**Protein content of zebrafish PAC2 embryonic cells in early exponential growth [1-529 of 6356]**

PAC2 is a permanent fibroblast-like cell line derived from zebrafish embryos, grown here at 26 °C in Leibovitz's L-15 medium with 5% fetal calf serum. Cells were seeded in 6-well plates and lysed three days later, during early exponential growth. Whole-cell lysates were digested and analysed by label-free data-independent acquisition mass spectrometry.

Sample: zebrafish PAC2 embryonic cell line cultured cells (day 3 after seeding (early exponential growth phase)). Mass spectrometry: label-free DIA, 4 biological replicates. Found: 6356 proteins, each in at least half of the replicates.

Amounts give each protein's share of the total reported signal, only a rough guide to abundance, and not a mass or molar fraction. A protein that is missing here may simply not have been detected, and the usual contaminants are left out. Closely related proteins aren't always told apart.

actbb (Actin, cytoplasmic 2): 2.4%; A0A8M6Z1M4: 1.7%; R4GE15 (Histone H2B): 1.6%; eef1a (Elongation factor 1-alpha): 1.5%; nme2b.1 (Nucleoside diphosphate kinase): 1.5%; actc1a (Actin alpha cardiac muscle 1a): 1.4%; ppiaa (Peptidyl-prolyl cis-trans isomerase): 1.3%; tubb4b (Tubulin beta chain): 0.98%; krt8 (Keratin, type II cytoskeletal 8): 0.96%; slc25a5 (ADP/ATP translocase): 0.88%; tuba7l (Tubulin alpha chain): 0.86%; eef1g (Elongation factor 1-gamma): 0.77%; hspa8 (Heat shock cognate 71 kDa protein): 0.74%; ckba (creatine kinase): 0.66%; cfl1 (Cofilin-1): 0.65%; hspa1b (Heat shock cognate 71 kDa protein): 0.6%; tubb1 (Tubulin beta chain): 0.57%; fabp3 (Fatty acid-binding protein 3, muscle and heart): 0.54%; eef1a1l2 (Elongation factor 1-alpha): 0.54%; rps27a (Ubiquitin-ribosomal protein eS31 fusion protein): 0.51%; A0A8M6Z292: 0.44%; cirbpb (Cold inducible RNA binding protein b isoform 1): 0.42%; hsp90aa1.2 (Heat shock protein 90, alpha (cytosolic), class A member 1, Tandem duplicate 2): 0.41%; hspa5 (Endoplasmic reticulum chaperone BIP): 0.41%; ppiab (Peptidyl-prolyl cis-trans isomerase): 0.4%; A0A8M9PWT6: 0.39%; aldoaa (Fructose-bisphosphate aldolase): 0.38%; myh10 (Myosin, heavy chain 10, non-muscle): 0.38%; h2ax (Histone H2AX): 0.38%; c1qbp (Complement component 1 Q subcomponent-binding protein, mitochondrial): 0.38%.
wu:fj33a08 (Tubulin beta chain): 0.37%; eno1a (phosphopyruvate hydratase): 0.36%; mdh1aa (Malate dehydrogenase): 0.35%; p4hb (Protein disulfide-isomerase): 0.33%; ahcy (adenosylhomocysteinase): 0.33%; prdx1 (Peroxiredoxin-1): 0.32%; atp5fa1 (ATP synthase subunit alpha): 0.32%; atp5f1b (ATP synthase subunit beta): 0.31%; rplp0 (Large ribosomal subunit protein uL10): 0.31%; eef1a2 (Elongation factor 1-alpha): 0.31%; eef2b (Elongation factor 2b): 0.3%; pkma (Pyruvate kinase): 0.3%; got1 (Aspartate aminotransferase): 0.29%; tubb2b (Tubulin beta chain): 0.29%; pdia3 (Protein disulfide-isomerase): 0.29%; gnb2l1 (Small ribosomal subunit protein RACK1): 0.29%; A0A8M1QUS6: 0.28%; tagln (Transgelin): 0.28%; mdh2 (Malate dehydrogenase): 0.28%; hnrnpabb (Heterogeneous nuclear ribonucleoprotein A/B): 0.27%; lgals2a (Galectin): 0.27%; ahnak (AHNAK nucleoprotein): 0.27%; tktb (transketolase): 0.27%; prdx6 (Peroxiredoxin-6): 0.26%; prdx3 (Thioredoxin-dependent peroxide reductase, mitochondrial): 0.26%; anxa2a (Annexin): 0.26%; rpl22 (Large ribosomal subunit protein eL22): 0.25%; rpl7a (60S ribosomal protein L7a): 0.25%; cbr1l (carbonyl reductase (NADPH)): 0.25%; got2b (Aspartate aminotransferase): 0.24%.
pdlim1 (PDZ and LIM domain 1 (Elfin)): 0.23%; psat1 (Phosphoserine aminotransferase): 0.23%; phb2b (Prohibitin): 0.23%; tuba5 (Tubulin alpha chain): 0.23%; hsp90ab1 (Heat shock protein HSP 90-beta): 0.22%; anxa1a (Annexin): 0.22%; krt18 (Keratin, type I cytoskeletal 18): 0.22%; ckmb (creatine kinase): 0.21%; rps6 (40S ribosomal protein S6): 0.21%; hspa9 (Stress-70 protein, mitochondrial): 0.21%; ENSBTAP00000002914: 0.21%; cap1 (Adenylyl cyclase-associated protein): 0.21%; ENSBTAP00000022763: 0.2%; rpl24 (Large ribosomal subunit protein eL24): 0.2%; ncl (Nucleolin): 0.2%; myl9b (Myosin regulatory light polypeptide 9b): 0.19%; tubb5 (Tubulin beta chain): 0.18%; eef1a1b (Elongation factor 1-alpha): 0.18%; rpl7 (Large ribosomal subunit protein uL30): 0.18%; pabpc1a (Polyadenylate-binding protein 1A): 0.17%; ran (GTP-binding nuclear protein Ran): 0.17%; rpsa (Small ribosomal subunit protein uS2): 0.17%; rplp1 (Large ribosomal subunit protein P1): 0.17%; mvp (Major vault protein): 0.17%; ppib (Peptidyl-prolyl cis-trans isomerase): 0.16%; rps2 (Small ribosomal subunit protein uS5): 0.16%; ENSBTAP00000000673: 0.16%; ddx39aa (RNA helicase): 0.16%; rps16 (Small ribosomal subunit protein uS9): 0.16%; A0A8M2B3U1: 0.16%.
khdrbs1a (KH domain-containing, RNA-binding, signal transduction-associated protein 1): 0.16%; vcp (Transitional endoplasmic reticulum ATPase): 0.15%; taldo1 (Transaldolase): 0.15%; hnrnpa0b (Heterogeneous nuclear ribonucleoprotein A0): 0.15%; ENSBTAP00000037374: 0.15%; ywhag1 (14-3-3 protein gamma-1): 0.15%; pfn2a (Profilin): 0.15%; rps7 (Small ribosomal subunit protein eS7): 0.14%; phb (Prohibitin): 0.14%; hnrnpa0l (Heterogeneous nuclear ribonucleoprotein A0,-like): 0.14%; hspd1 (60 kDa heat shock protein, mitochondrial): 0.14%; tuba8l4 (Tubulin alpha chain): 0.14%; gdi2 (Rab GDP dissociation inhibitor): 0.13%; rps13 (Small ribosomal subunit protein uS15): 0.13%; prdx2 (Peroxiredoxin-1): 0.13%; rps3 (DNA-(apurinic or apyrimidinic site) lyase): 0.13%; ube2l3b (E2 ubiquitin-conjugating enzyme): 0.13%; vdac2 (Non-selective voltage-gated ion channel VDAC2): 0.13%; hnrnpaba (Heterogeneous nuclear ribonucleoprotein A/B): 0.13%; rpl11 (Large ribosomal subunit protein uL5): 0.13%; ldhba (L-lactate dehydrogenase B-A chain): 0.13%; kpnb1 (Importin subunit beta-1): 0.13%; cirbpa (Cold-inducible RNA-binding protein A): 0.13%; rab7a (RAB7, member RAS oncogene family): 0.12%; uba1 (E1 ubiquitin-activating enzyme): 0.12%; lypla2 (palmitoyl-protein hydrolase): 0.12%; hnrnpm (Heterogeneous nuclear ribonucleoprotein M): 0.12%; gapdh-2 (Glyceraldehyde-3-phosphate dehydrogenase 2): 0.12%; caprin1b (Caprin-1b isoform X2): 0.12%; naca (Nascent polypeptide-associated complex subunit alpha): 0.12%.
rplp2b (Large ribosomal subunit protein P2): 0.12%; lmna (Lamin A): 0.11%; wdr1 (WD repeat domain 1): 0.11%; rps4x (Small ribosomal subunit protein eS4): 0.11%; calm1a (Calmodulin): 0.11%; kctd12.2 (Potassium channel tetramerisation domain-containing 12.2): 0.11%; ssb (Lupus La protein): 0.11%; rpl31 (Large ribosomal subunit protein eL31): 0.11%; psmb2 (Proteasome subunit beta): 0.11%; nars1 (Asparagine--tRNA ligase, cytoplasmic): 0.11%; capn2a (calpain-2): 0.11%; cltcb (Clathrin heavy chain): 0.11%; MLC3SM (Myosin light chain alkali, smooth-muscle isoform): 0.11%; rpl9 (Large ribosomal subunit protein uL6): 0.1%; icn (Protein S100): 0.1%; ndufa8 (NADH dehydrogenase [ubiquinone] 1 alpha subcomplex subunit 8): 0.1%; flncb (Filamin C, gamma b (actin-binding protein 280)): 0.1%; cst14b.1 (Cystatin-B): 0.1%; idh2 (Isocitrate dehydrogenase [NADP]): 0.1%; cand1 (Cullin-associated NEDD8-dissociated protein 1): 0.1%; tpi1b (Triosephosphate isomerase B): 0.1%; pgd (6-phosphogluconate dehydrogenase, decarboxylating): 0.1%; gmps (GMP synthase [glutamine-hydrolyzing]): 0.1%; rps15a (Small ribosomal subunit protein uS8): 0.099%; lmnb1 (Lamin B1): 0.099%; psma4 (Proteasome subunit alpha type): 0.098%; anxa4 (Annexin): 0.098%; tagln2 (Transgelin): 0.097%; hprt1 (Hypoxanthine phosphoribosyltransferase): 0.097%; rpl18a (Large ribosomal subunit protein eL20): 0.096%.
cs (Citrate synthase, mitochondrial): 0.096%; fscn1a (Fascin): 0.096%; inppl1b (Phosphatidylinositol 3,4,5-trisphosphate 5-phosphatase 2B): 0.096%; nnt (NAD(P) transhydrogenase, mitochondrial): 0.095%; pabpc1b (Polyadenylate-binding protein): 0.095%; fbxo2 (F-box only protein 2): 0.095%; rpn2 (Dolichyl-diphosphooligosaccharide--protein glycosyltransferase subunit 2): 0.094%; eif4a2 (RNA helicase): 0.094%; ENSBTAP00000006167: 0.093%; pcna (Proliferating cell nuclear antigen): 0.093%; rps8 (Small ribosomal subunit protein eS8): 0.092%; sdcbp2 (Sdcbp protein): 0.091%; rps18 (Small ribosomal subunit protein uS13): 0.091%; rpl13a (Large ribosomal subunit protein uL13): 0.091%; pls3 (Plastin-3): 0.091%; rpl5b (Large ribosomal subunit protein uL18): 0.091%; hmga1a (High mobility group protein HMG-I/HMG-Y): 0.09%; pdia6 (Protein disulfide-isomerase A6): 0.09%; rpl12 (Large ribosomal subunit protein uL11): 0.09%; tcp1 (T-complex protein 1 subunit alpha): 0.089%; myh9a (Myosin-9): 0.089%; ckbb (creatine kinase): 0.088%; sars1 (Serine--tRNA ligase, cytoplasmic): 0.088%; setb (SET nuclear proto-oncogene b isoform X1): 0.088%; pgk1 (Phosphoglycerate kinase): 0.088%; ENSBTAP00000050256: 0.087%; kars1 (Lysine--tRNA ligase): 0.087%; iars1 (Isoleucine--tRNA ligase, cytoplasmic): 0.087%; prdx5 (Peroxiredoxin-5): 0.087%; ppp1r9alb (Neurabin-1): 0.086%.
idh1 (Isocitrate dehydrogenase [NADP]): 0.086%; arf2a (ADP-ribosylation factor): 0.086%; LOC100151335 (PI-PLC X domain-containing protein 1 isoform X1): 0.086%; rpl14 (Large ribosomal subunit protein eL14): 0.085%; rfc3 (Replication factor C subunit 3): 0.085%; tardbpa (TAR DNA-binding protein 43): 0.084%; A0A8M6YVR9: 0.084%; cct4 (T-complex protein 1 subunit delta): 0.083%; psma1 (Proteasome subunit alpha type): 0.083%; cct8 (T-complex protein 1 subunit theta): 0.083%; fhl1a (Four and a half LIM domains protein 1): 0.083%; gdi1 (Rab GDP dissociation inhibitor): 0.082%; ola1 (Obg-like ATPase 1): 0.082%; rpl4 (Ribosomal protein L4): 0.082%; rpl27 (Large ribosomal subunit protein eL27): 0.081%; rpl28 (Large ribosomal subunit protein eL28): 0.081%; rpl23 (Large ribosomal subunit protein uL14): 0.081%; tuba8l3 (Tubulin alpha chain): 0.081%; actr2b (Actin-related protein 2-B): 0.081%; txnl1 (Thioredoxin-like 1): 0.08%; rpl6 (Large ribosomal subunit protein eL6): 0.08%; gpd2 (Glycerol-3-phosphate dehydrogenase, mitochondrial): 0.08%; ppp2r1ba (Protein phosphatase 2, regulatory subunit A, beta a): 0.08%; rps10 (Ribosomal protein S10): 0.08%; pgam1a (Phosphoglycerate mutase): 0.079%; rps9 (Small ribosomal subunit protein uS4): 0.079%; ywhaba (14-3-3 protein beta/alpha-A): 0.079%; myl9a (Myosin, light chain 9a, regulatory): 0.079%; atp1a1a.1 (Sodium/potassium-transporting ATPase subunit alpha): 0.078%; histh1l1 (Histone H1): 0.078%.
rpe65b (All-trans-retinyl ester 13-cis isomerohydrolase): 0.077%; stip1 (Stress-induced-phosphoprotein 1): 0.076%; esyt1b (Extended synaptotagmin-1 isoform X1): 0.076%; hmgb2b (High mobility group protein B2): 0.075%; fasn (Fatty acid synthase): 0.075%; msna (Moesin a): 0.074%; anxa5b (Annexin): 0.074%; rpl3 (Large ribosomal subunit protein uL3): 0.073%; rps28 (Small ribosomal subunit protein eS28): 0.073%; sfpq (Splicing factor proline/glutamine rich (Polypyrimidine tract binding protein associated)): 0.073%; aldocb (Fructose-bisphosphate aldolase C-B): 0.073%; si:dkey-222f2.1 (Keratin, type II cytoskeletal 8 isoform X2): 0.073%; A0A8M6Z9Q6: 0.072%; cpne1 (Copine-3): 0.072%; ruvbl2 (RuvB-like 2): 0.072%; A0A8M9Q0K9: 0.072%; ddx6 (RNA helicase): 0.071%; prdx4 (thioredoxin-dependent peroxiredoxin): 0.071%; slc25a12 (Calcium-binding mitochondrial carrier protein Aralar1): 0.071%; A0A8M6Z8T4: 0.071%; eef1da (Eukaryotic Translation Elongation factor 1 delta A (guanine nucleotide exchange protein)): 0.07%; gsna (Gelsolin): 0.07%; hars (Histidine--tRNA ligase): 0.07%; vdac3 (Non-selective voltage-gated ion channel VDAC3): 0.07%; srsf1a (Serine/arginine-rich splicing factor 1A): 0.07%; mark3b (MAP/microtubule affinity-regulating kinase 3): 0.069%; phgdh (D-3-phosphoglycerate dehydrogenase): 0.069%; aars1 (Alanine--tRNA ligase): 0.069%; syncrip (Heterogeneous nuclear ribonucleoprotein Q): 0.068%; eif2s3 (Eukaryotic translation initiation factor 2 subunit 3): 0.068%.
fkbp1aa (peptidylprolyl isomerase): 0.068%; faub (FAU ubiquitin-like and ribosomal protein S30 fusion b): 0.067%; farsa (Phenylalanine--tRNA ligase alpha subunit): 0.067%; calr3a (Calreticulin): 0.067%; zgc:162944 (Uncharacterized protein LOC569993): 0.067%; mettl26 (Methyltransferase-like 26): 0.067%; uqcrc1 (Mitochondrial-processing peptidase subunit beta): 0.066%; atp6v1aa (H(+)-transporting two-sector ATPase): 0.066%; hadhb (Trifunctional enzyme subunit beta, mitochondrial): 0.066%; aldoca (Fructose-bisphosphate aldolase): 0.066%; rps3a (Small ribosomal subunit protein eS1): 0.066%; actn4 (Actinin, alpha 4): 0.066%; rpl18 (Ribosomal protein L18): 0.065%; psma5 (Proteasome subunit alpha type): 0.065%; arpc4 (Actin-related protein 2/3 complex subunit 4): 0.065%; niban2b (Niban apoptosis regulator 2b): 0.065%; sh3bgrl (SH3 domain-binding glutamic acid-rich-like protein): 0.065%; rps26 (40S ribosomal protein S26): 0.065%; ddx3xa (RNA helicase): 0.064%; scinla (Macrophage-capping protein): 0.064%; hsc70 (Heat shock cognate 71 kDa protein): 0.064%; golga2 (Golgin subfamily A member 2): 0.063%; ywhabl (Tyrosine 3-monooxygenase/tryptophan 5-monooxygenase activation protein, beta polypeptide like): 0.063%; tubb6 (Tubulin beta chain): 0.063%; gsr (Glutathione reductase): 0.063%; ddx5 (RNA helicase): 0.063%; A0A8M9PDT5: 0.063%; esyt1a (Extended synaptotagmin-1 isoform X1): 0.062%; pcca (Propionyl-CoA carboxylase alpha chain, mitochondrial): 0.061%; ruvbl1 (RuvB-like 1): 0.061%.
sod1 (Superoxide dismutase [Cu-Zn]): 0.061%; pfn2b (Profilin): 0.061%; rab11bb (small monomeric GTPase): 0.061%; psma8 (Proteasome subunit alpha type): 0.061%; eif6 (Eukaryotic translation initiation factor 6): 0.061%; gpc5a (Glypican 5a): 0.061%; mars1 (Methionine--tRNA ligase, cytoplasmic): 0.061%; cct2 (T-complex protein 1 subunit beta): 0.061%; gpia (Glucose-6-phosphate isomerase): 0.06%; fubp1 (Far upstream element-binding protein 1 isoform X6): 0.06%; calr3b (Calreticulin): 0.06%; etf1b (Eukaryotic peptide chain release factor subunit 1): 0.06%; rpl27a (Large ribosomal subunit protein uL15): 0.06%; slc25a11 (Mitochondrial 2-oxoglutarate/malate carrier protein): 0.06%; comtb (Catechol O-methyltransferase B): 0.06%; A0A8M3BDW6: 0.06%; cst14a.2 (Cystatin-B): 0.06%; atl3 (Atlastin 3): 0.06%; copa (Coatomer subunit alpha): 0.06%; slc25a3b (Solute carrier family 25 member 3): 0.06%; psma6a (Proteasome subunit alpha type): 0.059%; dpysl2b (Dihydropyrimidinase-related protein 2): 0.059%; hsp90b1 (Endoplasmin): 0.059%; adh8a (Alcohol dehydrogenase 8a): 0.058%; zgc:114188 (Small ribosomal subunit protein eS17): 0.058%; aifm2 (Ferroptosis suppressor protein 1): 0.058%; cndp2 (Cytosolic non-specific dipeptidase): 0.058%; ptmab (Prothymosin alpha-B): 0.058%; atp2a2b (Calcium-transporting ATPase): 0.057%; psmc2 (26S proteasome regulatory subunit 7): 0.057%.
A0A8M9PCN5: 0.057%; myo1g (Myosin IG): 0.057%; aco2 (Aconitate hydratase, mitochondrial): 0.057%; psmd8 (26S proteasome non-ATPase regulatory subunit 8): 0.056%; vclb (Vinculin): 0.056%; cab39l (Calcium-binding protein 39-like): 0.056%; pdcd6ip (Programmed cell death 6-interacting protein): 0.056%; tpm4a (Tropomyosin 4): 0.056%; dars1 (Aspartate--tRNA ligase, cytoplasmic): 0.056%; rpn1 (Dolichyl-diphosphooligosaccharide--protein glycosyltransferase subunit 1): 0.056%; serpinh1a (Serpin H1): 0.055%; ywhabb (14-3-3 protein beta/alpha-B): 0.055%; cltca (Clathrin heavy chain): 0.055%; stom (Stomatin): 0.055%; cct6a (Chaperonin-containing TCP1, subunit 6A (zeta 1)): 0.054%; psmc5 (26S proteasome regulatory subunit 8): 0.054%; ybx1 (Y-box-binding protein 1): 0.054%; akap12b (A kinase (PRKA) anchor protein 12b): 0.054%; srsf11 (Serine/arginine-rich splicing factor 11): 0.054%; aacs (Acetoacetyl-CoA synthetase): 0.054%; A0A8M9Q8A2: 0.054%; rps25 (Small ribosomal subunit protein eS25): 0.053%; ilf2 (Interleukin enhancer-binding factor 2 homolog): 0.053%; atp5mf (ATP synthase membrane subunit f): 0.053%; pdhb (Pyruvate dehydrogenase E1 component subunit beta): 0.053%; anp32e (Acidic leucine-rich nuclear phosphoprotein 32 family member E): 0.052%; psmd14 (26S proteasome non-ATPase regulatory subunit 14): 0.052%; rps20 (Small ribosomal subunit protein uS10): 0.052%; npepps (Aminopeptidase): 0.052%; ywhae1 (14-3-3 protein epsilon): 0.052%.
hspa4b (Heat shock 70 kDa protein 4): 0.052%; rpl8 (Large ribosomal subunit protein uL2): 0.052%; sub1a (Activated RNA polymerase II transcriptional coactivator p15): 0.051%; cyb5r1 (NADH-cytochrome b5 reductase): 0.051%; rps11 (Small ribosomal subunit protein uS17): 0.051%; pccb (Propionyl-CoA carboxylase beta chain, mitochondrial): 0.051%; psmb3 (Proteasome subunit beta): 0.051%; fkbp9 (peptidylprolyl isomerase): 0.051%; me2 (Malic enzyme): 0.05%; psmb1 (Proteasome subunit beta type-1): 0.05%; hnrnpub (Heterogeneous nuclear ribonucleoprotein U): 0.05%; aprt (Adenine phosphoribosyltransferase): 0.05%; adrm1b (Proteasomal ubiquitin receptor ADRM1): 0.05%; rab10 (small monomeric GTPase): 0.05%; rpl21 (Large ribosomal subunit protein eL21): 0.05%; tpi1a (Triosephosphate isomerase A): 0.05%; nsfl1c (NSFL1 cofactor p47): 0.049%; tbcb (Tbcb protein): 0.049%; rpl35a (Large ribosomal subunit protein eL33): 0.049%; snu13b (NHP2-like protein 1): 0.049%; rpl35 (Large ribosomal subunit protein uL29): 0.048%; eif2s1a (Eukaryotic translation initiation factor 2 subunit 1): 0.048%; psma2b (Proteasome subunit alpha type): 0.048%; rpl19 (Large ribosomal subunit protein eL19): 0.048%; hmgcs1 (Hydroxymethylglutaryl-CoA synthase): 0.048%; pa2g4a (Novel protein similar to human proliferation-associated 2G4 protein (PA2G4)): 0.048%; eif3a (Eukaryotic translation initiation factor 3 subunit A): 0.047%; rps19 (Small ribosomal subunit protein eS19): 0.047%; hdlbpa (Vigilin): 0.047%; nap1l1 (Nucleosome assembly protein 1-like 1 isoform X1): 0.046%.
septin7a (Septin): 0.046%; A0A8M9PUQ8: 0.046%; eprs1 (Bifunctional glutamate/proline--tRNA ligase): 0.046%; tial1 (Nucleolysin TIAR): 0.046%; tmod2 (Tropomodulin-2): 0.046%; fubp3 (Far upstream element-binding protein 3): 0.046%; slit3 (Slit homolog 3 (Drosophila)): 0.045%; hnrnpa1b (Heterogeneous nuclear ribonucleoprotein A1): 0.045%; actr1b (Actin related protein 1, centractin): 0.045%; psmc3 (26S proteasome regulatory subunit 6A isoform X1): 0.045%; eif4a3 (Eukaryotic initiation factor 4A-III): 0.045%; rpl13 (Large ribosomal subunit protein eL13): 0.045%; LOC100536182 (Ras-related protein Rab-25): 0.045%; psmd6 (26S proteasome non-ATPase regulatory subunit 6): 0.045%; A0A8M9PD25: 0.045%; cad (Multifunctional protein CAD): 0.045%; aclya (ATP-citrate synthase): 0.044%; lrpprc (Leucine-rich PPR motif-containing protein, mitochondrial): 0.044%; cast (Calpastatin): 0.044%; hyou1 (Hypoxia up-regulated protein 1): 0.044%; snd1 (Staphylococcal nuclease domain-containing protein): 0.044%; rab2a (RAB2A, member RAS oncogene family): 0.044%; dhcr7 (7-dehydrocholesterol reductase): 0.044%; rbmx (RNA-binding motif protein, X chromosome): 0.044%; myo1d (Unconventional myosin-Id): 0.044%; psmc6 (26S proteasome regulatory subunit 10B): 0.044%; A0A8M3AV30: 0.043%; acat2 (Acat2 protein): 0.043%; actr3b (Actin-related protein 3B isoform X3): 0.043%; slc3a2b (Solute carrier family 3 member 2b): 0.043%.
tln1 (Talin-1 isoform X2): 0.042%; rps5 (Small ribosomal subunit protein uS7): 0.042%; myh14 (Uncharacterized protein myh14 isoform X1): 0.042%; pfkpa (ATP-dependent 6-phosphofructokinase): 0.042%; mif (Macrophage migration inhibitory factor): 0.042%; prpf19 (Pre-mRNA-processing factor 19): 0.042%; pleca (Plectin): 0.042%; tpt1 (Translationally-controlled tumor protein homolog): 0.042%; npm1a (Nucleophosmin): 0.041%; rpl10a (Large ribosomal subunit protein uL1): 0.041%; rpl15 (Ribosomal protein L15): 0.041%; A0A8M3AX42: 0.041%; hnrnph1l (Heterogeneous nuclear ribonucleoprotein H1,-like): 0.041%; ctbp2a (C-terminal-binding protein 2): 0.041%; hnrpkl (Heterogeneous nuclear ribonucleoprotein K): 0.041%; fh (Fumarate hydratase, mitochondrial): 0.041%; nat10 (RNA cytidine acetyltransferase): 0.041%; si:ch211-113a14.24 (Histone H1): 0.041%; dhx15 (ATP-dependent RNA helicase DHX15): 0.041%; psmd13 (26S proteasome non-ATPase regulatory subunit 13): 0.041%; fbl (rRNA 2'-O-methyltransferase fibrillarin): 0.041%; abhd14b (Putative protein-lysine deacylase ABHD14B): 0.04%; atp6v1ab (H(+)-transporting two-sector ATPase): 0.04%; pa2g4b (Proliferation-associated 2G4, b): 0.04%; htra1b (Serine protease HTRA1B): 0.04%; ssr1 (Translocon-associated protein subunit alpha): 0.04%; nop58 (Nucleolar protein 58): 0.04%; immt (MICOS complex subunit MIC60): 0.04%; psme3 (Proteasome activator complex subunit 3): 0.04%; zgc:63587 (Uncharacterized protein isoform X1): 0.04%.
psmd7 (26S proteasome non-ATPase regulatory subunit 7): 0.04%; cfl2 (Cofilin 2 (Muscle)): 0.04%; uqcrb (Cytochrome b-c1 complex subunit 7): 0.04%; atp5f1c (ATP synthase subunit gamma): 0.04%; hnrnpl (Heterogeneous nuclear ribonucleoprotein L): 0.04%; rrm1 (Ribonucleoside-diphosphate reductase): 0.04%; cavin1b (Caveolae-associated protein 1b): 0.04%; A0A8N7T837: 0.04%; serbp1b (SERPINE1 mRNA-binding protein 1 isoform X1): 0.04%; nop56 (Nucleolar protein 56): 0.04%; A0A8M9PGZ9: 0.04%; ehd2b (EH domain-containing protein 2b): 0.039%; A0A8M3BBK0: 0.039%; psmd3 (26S proteasome non-ATPase regulatory subunit 3): 0.039%; ssr4 (Translocon-associated protein subunit delta): 0.039%; psmd1 (26S proteasome non-ATPase regulatory subunit 1): 0.039%; ENSBTAP00000009406: 0.039%; fam136a (Protein FAM136A): 0.039%; lmnb2 (Lamin-B2): 0.039%; eif3ba (Eukaryotic translation initiation factor 3 subunit B): 0.038%; ctbp1l (C-terminal-binding protein 1 isoform X1): 0.038%; calr (Calreticulin): 0.038%; nolc1 (Nucleolar and coiled-body phosphoprotein 1): 0.038%; ddx39ab (RNA helicase): 0.038%; A0A8M2BI26: 0.038%; u2af2b (Splicing factor U2AF subunit): 0.038%; A0A8M6YZ65: 0.038%; elavl1b (ELAV-like protein): 0.038%; pcbp2 (Pcbp2 protein): 0.038%; ptges3b (Prostaglandin E synthase 3): 0.038%.
yars1 (Tyrosine--tRNA ligase, cytoplasmic): 0.038%; nono (Non-POU domain-containing octamer-binding protein isoform X2): 0.037%; hspe1 (10 kDa heat shock protein, mitochondrial): 0.037%; actr3 (Actin-related protein 3): 0.037%; arf1 (ADP-ribosylation factor): 0.037%; ctsa (Carboxypeptidase): 0.037%; canx (Calnexin): 0.037%; ppp1cc (Serine/threonine-protein phosphatase): 0.037%; h2az2a (Histone H2A.V): 0.037%; fdps (Farnesyl pyrophosphate synthase): 0.037%; ywhae2 (14-3-3 protein epsilon): 0.037%; piezo1 (Piezo-type mechanosensitive ion channel component 1 isoform X1): 0.037%; A0A8M2B7D4: 0.037%; ppp3cca (Serine/threonine-protein phosphatase): 0.036%; lonp1 (Lon protease homolog, mitochondrial): 0.036%; eif4a1b (RNA helicase): 0.036%; idh3a (Isocitrate dehydrogenase [NAD] subunit, mitochondrial): 0.036%; rps27l (40S ribosomal protein S27): 0.036%; tars1 (threonine--tRNA ligase): 0.036%; myg1 (Myg1 exonuclease): 0.036%; cmpk (UMP-CMP kinase): 0.036%; eif4a1a (RNA helicase): 0.036%; eif4bb (Eukaryotic translation initiation factor 4B): 0.036%; hexb (Beta-hexosaminidase): 0.036%; gnb1b (Gnb1l protein): 0.036%; adssl (Adenylosuccinate synthetase): 0.036%; cct3 (T-complex protein 1 subunit gamma): 0.036%; khsrp (Far upstream element-binding protein 2 isoform X1): 0.036%; pum1 (Pumilio homolog 1): 0.036%; psma3 (Proteasome subunit alpha type): 0.035%.
hnrnpa3 (Heterogeneous nuclear ribonucleoprotein A3): 0.035%; vdac1 (Non-selective voltage-gated ion channel VDAC1): 0.035%; atp5po (ATP synthase peripheral stalk subunit OSCP, mitochondrial): 0.035%; btf3 (Transcription factor BTF3): 0.035%; vaspb (Vasodilator-stimulated phosphoprotein): 0.035%; rbm4.2 (RNA-binding motif protein 4.2): 0.035%; ywhaz (14-3-3 protein zeta/delta): 0.035%; hint1 (Histidine triad nucleotide-binding protein 1): 0.035%; ube2nb (Ubiquitin-conjugating enzyme E2N-like): 0.035%; A0A8M9QFN8: 0.035%; atp5l (ATP synthase subunit g): 0.035%; uqcrc2b (Cytochrome b-c1 complex subunit 2, mitochondrial): 0.035%; A0A8M9Q922: 0.034%; impdh1b (Inosine-5'-monophosphate dehydrogenase): 0.034%; ebp (3-beta-hydroxysteroid-Delta(8), Delta(7)-isomerase): 0.034%; tmed9 (Tmed9 protein): 0.034%; cyb5r3 (NADH-cytochrome b5 reductase): 0.034%; trip12 (E3 ubiquitin-protein ligase): 0.034%; hnrnpl2 (Heterogeneous nuclear ribonucleoprotein L2): 0.034%; arf4a (ADP-ribosylation factor): 0.034%; cct5 (T-complex protein 1 subunit epsilon): 0.034%; rps12 (40S ribosomal protein S12): 0.034%; p4ha1b (procollagen-proline 4-dioxygenase): 0.034%; nansa (N-acetylneuraminate-9-phosphate synthase): 0.034%; ENSBTAP00000009019: 0.034%; ogdha (2-oxoglutarate dehydrogenase complex component E1): 0.034%; npepl1 (Aminopeptidase-like 1): 0.034%; ranbp1 (Ran-specific GTPase-activating protein): 0.034%; srm (Spermidine synthase): 0.034%; ddx3xb (RNA helicase): 0.034%.
pdap1a (Pdgfa-associated protein 1a): 0.033%; ntmt1 (N-terminal Xaa-Pro-Lys N-methyltransferase 1): 0.033%; elavl1a (ELAV-like protein): 0.033%; snrpd3l (Small nuclear ribonucleoprotein Sm D3): 0.033%; snu13a (NHP2-like protein 1): 0.033%; psmd12 (26S proteasome non-ATPase regulatory subunit 12): 0.033%; eml2 (Echinoderm microtubule-associated protein-like 2 isoform X2): 0.033%; tfr1a (Transferrin receptor protein 1): 0.033%; slka (non-specific serine/threonine protein kinase): 0.033%; pcxa (Pyruvate carboxylase): 0.033%; cdc42l (Cell division control protein 42 homolog): 0.033%; rpl26 (Ribosomal protein L26): 0.033%; rbm4.3 (RNA-binding motif protein 4.3): 0.033%; sumo3/sumo3l (Small ubiquitin-related modifier 3): 0.033%; rpl17 (Large ribosomal subunit protein uL22): 0.033%; acadm (Medium-chain specific acyl-CoA dehydrogenase, mitochondrial): 0.033%; rpl34 (Large ribosomal subunit protein eL34): 0.033%; eno3 (Beta-enolase): 0.032%; eef2l2 (Elongation factor 2): 0.032%.

The most abundant proteins are cytoskeletal actins and tubulins, translation elongation factors, histone H2B, heat shock chaperones and glycolytic enzymes, as expected for proliferating cultured cells. The high rank of the cardiac alpha-actin entry may partly reflect peptides shared among actin isoforms and not true muscle actin. Keratin 8 (an epithelial marker) and the heart/muscle-type fatty acid-binding protein also rank among the leading proteins, while no fibroblast-specific marker does, so the culture may not be a pure fibroblast population.